Rattus norvegicus Fahd1 Oxaloacetate tautomerase FAHD1, mitochondrial

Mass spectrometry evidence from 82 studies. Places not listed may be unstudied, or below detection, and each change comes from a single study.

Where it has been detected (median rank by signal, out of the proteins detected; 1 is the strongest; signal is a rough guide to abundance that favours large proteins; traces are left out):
• atrial cardiomyocytes | rank 48 of 4400 (1 study)
• kidney tubules | rank 210 of 5900 (1 study)
• kidney | rank 250 of 4000 (6 studies, 99 to 440)
• intestinal fluid | rank 89 of 480 (1 study)
• glomerulus | rank 430 of 6200 (1 study)
• liver | rank 410 of 3000 (14 studies, middle half 380 to 460)
• left ventricle | rank 690 of 5400 (1 study)
• primary hepatocytes | rank 450 of 2200 (1 study)
• right ventricle | rank 780 of 5300 (1 study)
• INS-1E cells | rank 1200 of 10000 (1 study)
• heart left ventricle | rank 700 of 3300 (4 studies, 590 to 1400)
• submandibular gland | rank 910 of 4700 (1 study)
• left atrium | rank 1100 of 5600 (1 study)
• NR8383 cells | rank 1200 of 6000 (1 study)
• right atrium | rank 1200 of 5700 (1 study)
• cultured neuronal cells | rank 1400 of 6300 (1 study)
• frontal cortex | rank 1300 of 5800 (2 studies, 840 to 1800)
• muscle | rank 680 of 1400 (1 study)
• heart ventricle | rank 860 of 2100 (1 study)
• heart | rank 860 of 2100 (13 studies, middle half 570 to 930)
• bone marrow mesenchymal stromal cells | rank 1700 of 7300 (1 study)
• INS-1 cells | rank 1500 of 5000 (1 study)
• skeletal muscle | rank 890 of 1700 (1 study)
• brain | rank 1300 of 3300 (7 studies, 810 to 1400)
• spinal cord | rank 1700 of 5500 (4 studies, 1000 to 3600)
• cardiomyocytes | rank 1400 of 4000 (3 studies, 1000 to 3200)
• cerebral cortex | rank 1500 of 3900 (1 study)
• cochlea | rank 1100 of 2000 (1 study)
• spleen | rank 1400 of 2600 (1 study)
• prostate | rank 1700 of 3900 (1 study)
• neurointermediate lobe of pituitary | rank 2400 of 7400 (2 studies, 2200 to 2500)
• hippocampus | rank 2000 of 4800 (7 studies, 1300 to 3000)
• visual cortex | rank 1200 of 1900 (1 study)
• lateral septum | rank 1800 of 3800 (1 study)
• medial amygdala | rank 2100 of 4500 (1 study)
• INS-1 832/13 cells | rank 1800 of 3200 (1 study)
• neocortex | rank 1800 of 3300 (1 study)
• nucleus accumbens | rank 2700 of 5900 (2 studies, 2200 to 3100)
• thymus | rank 2200 of 3800 (1 study)
• testis | rank 2000 of 3000 (4 studies, 1700 to 3700)
• PC12 cells | rank 2300 of 3700 (2 studies, 2100 to 2600)
• RCS cells | rank 2300 of 3400 (1 study)
• lung | rank 3000 of 5100 (3 studies, 1500 to 3800)
• trigeminal ganglion | rank 3000 of 4800 (1 study)
• primitive heart tube | rank 4500 of 7100 (1 study)

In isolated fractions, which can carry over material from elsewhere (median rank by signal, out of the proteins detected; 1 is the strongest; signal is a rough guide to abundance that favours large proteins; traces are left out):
• juxtamedullary renal cortex, depleted of abundant proteins | rank 160 of 1500 (1 study)
• outer renal cortex, depleted of abundant proteins | rank 190 of 1500 (1 study)
• INS-1E cells, membranes | rank 790 of 9300 (1 study)
• frontal cortex, synaptosomes | rank 1400 of 6700 (1 study)
• INS-1E cells, cytoplasm | rank 1600 of 6800 (1 study)

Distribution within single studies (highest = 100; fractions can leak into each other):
• left ventricle 100, right ventricle 78, left atrium 41, right atrium 37
• kidney 100, liver 49, heart 23, brain 10, down to testis 3
• kidney 100, skeletal muscle 6, lung 6, testis 4
• microvascular fragment spheroids 100, angiotumoroids 94, tumor cell spheroids 46
• fractions of INS-1E cells: membranes 100, whole 65, cytoplasm 49, nucleus 12

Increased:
• angiotumoroid (tumor cells plus microvascular fragments) vs tumor cell spheroid, in angiotumoroids of primary rat breast tumor cells co-cultured with adipose-derived microvascular fragments in low-attachment culture vs spheroids of primary rat breast tumor cells grown in low-attachment culture: 2x (n=4)
• 7-day myotubes vs undifferentiated myoblasts, in membrane-enriched fraction of rat L6 myoblast cell line differentiated into myotubes: 1.4x (n=3)
• ATG5 knockout vs wild type, in rat PC12 cells (total cell lysate): 2.8x (n=3)
• Torin1 vs untreated, wild type, in rat RCS chondrosarcoma cells: 1.5x (n=4)
• Torin1 vs untreated, Fam134a knockout, in rat RCS chondrosarcoma cells: 1.6x (n=4)

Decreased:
• pregnancy (day 18 of gestation) vs non-pregnant, in liver of adult female Wistar rats: 1.7x (n=7)
• Tbx18 transduction vs GFP transduction, in neonatal rat ventricular myocytes in culture: 1.3x (n=5)

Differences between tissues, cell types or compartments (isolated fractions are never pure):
• brain vs liver, in Rattus norvegicus: 2.4x lower (n=3)
• cytoplasm vs total lysate, in Rattus norvegicus INS-1E cells: 1.8x lower (n=3)
• nucleus vs total lysate, in Rattus norvegicus INS-1E cells: 5.3x lower (n=3)
• kidney vs lung, in Rattus norvegicus: 27x higher (n=8, technical repeats)
• kidney vs liver, in Rattus norvegicus: 1.7x higher (n=3)
• tubules vs glomeruli, after ex vivo perifusion, in Rattus norvegicus: 3.1x higher (n=3)
• left atrium vs left ventricle, in heart tissue of rats: 2.3x lower (n=3)
• liver vs brain, in Rattus norvegicus: 4.8x higher (n=8, technical repeats)
• lung vs kidney, in Rattus norvegicus: 19x lower (n=4)
• right atrium vs right ventricle, in heart tissue of rats: 2.1x lower (n=3)
• skeletal muscle vs heart, in Rattus norvegicus: 2.1x lower (n=8, technical repeats)
• leg muscle vs kidney, in Rattus norvegicus: 15x lower (n=4)
• testis vs liver, both fresh frozen, in Rattus norvegicus: 4x lower (n=4)
• testis vs kidney, in Rattus norvegicus: 23x lower (n=4)
• testis vs liver, in Rattus norvegicus: 5.9x lower (n=3)